**Plasmodium falciparum DNA ligase (PF3D7_1304100)**

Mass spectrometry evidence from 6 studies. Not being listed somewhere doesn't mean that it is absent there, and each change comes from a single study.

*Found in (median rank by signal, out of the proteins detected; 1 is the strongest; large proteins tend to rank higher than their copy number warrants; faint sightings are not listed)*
- stage V gametocytes; rank 170 of 2300 (1 study)
- asexual blood stage (Plasmodium falciparum with Homo sapiens); rank 830 of 5900 (1 study)
- cultured cells; rank 860 of 3800 (2 studies, 610 to 1100)
- cultured cells (Plasmodium falciparum with Homo sapiens); rank 700 of 2500 (1 study)
- gametocytes; rank 1700 of 4300 (1 study)

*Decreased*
- GID1 knockout vs wild type — Plasmodium falciparum parasites in cultured human red blood cells, whole cell lysate — 2.1-fold (n=5)
- GID2 knockout vs wild type — Plasmodium falciparum parasites in cultured human red blood cells, whole cell lysate — 2.4-fold (n=5)
- DPL deletion vs wild type, day 6 — Plasmodium falciparum IGP2 gametocytes in cultured human red blood cells — 1.5-fold (n=4)
- DPL deletion vs wild type, day 9 — Plasmodium falciparum IGP2 gametocytes in cultured human red blood cells — 1.9-fold (n=4)
- DPL deletion vs wild type, day 12 — Plasmodium falciparum IGP2 gametocytes in cultured human red blood cells — 5.5-fold (n=4)

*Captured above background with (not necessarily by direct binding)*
- Pfs230-FLAG pull-down vs wild-type (untagged) pull-down — anti-FLAG pull-downs from stage V gametocytes of Plasmodium falciparum NF54/iGP2 — 2.1-fold (n=3)